# CE 28:1

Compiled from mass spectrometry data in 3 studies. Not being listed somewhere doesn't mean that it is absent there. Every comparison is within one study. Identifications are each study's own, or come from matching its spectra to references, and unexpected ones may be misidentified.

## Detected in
• HEK293T cells (Homo sapiens)	1 study
• MIA PaCa-2 cells (Homo sapiens)	1 study
• ear skin (Mus musculus)	1 study